mrps-14, Small ribosomal subunit protein uS14m, Caenorhabditis elegans [P49391]

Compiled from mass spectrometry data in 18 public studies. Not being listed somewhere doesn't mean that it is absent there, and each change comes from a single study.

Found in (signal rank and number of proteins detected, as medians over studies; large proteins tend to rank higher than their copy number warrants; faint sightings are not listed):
* intestine; #720 of 1800 (1 study)
* L4 larva; #1400 of 6000 (1 study)
* whole body; #1700 of 5200 (6 studies, 1100 to 2300)
* whole animal; #1800 of 5000 (3 studies, 1500 to 2000)
* larva; #1800 of 3300 (1 study)
* dauer larva; #1900 of 3100 (1 study)
* gonad; #1700 of 2500 (1 study)
* whole organism; #2200 of 3800 (5 studies, 1400 to 2600)
* young adult; #3500 of 5400 (1 study)

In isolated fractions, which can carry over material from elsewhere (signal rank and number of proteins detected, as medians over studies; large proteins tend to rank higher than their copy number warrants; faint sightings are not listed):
* L4 larva, mitochondria; #1300 of 5900 (1 study)

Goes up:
* daf-2(e1370) vs wild type, both at day 15 of adulthood — whole adult C. elegans worms — 2.3-fold (n=4)

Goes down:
* day 6 vs day 0, wild type — insoluble protein aggregates from Caenorhabditis elegans — 2-fold (n=3)
* day 5 vs day 1 of adulthood, wild type — whole adult C. elegans worms — 1.5-fold (n=4)
* vhl-1(ok161) mutant vs wild type — young adult Caenorhabditis elegans worms — 3.1-fold (n=3)

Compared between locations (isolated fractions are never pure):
* gonad vs intestine, tissue pooled from five worms — Caenorhabditis elegans — 1.6-fold higher (n=4)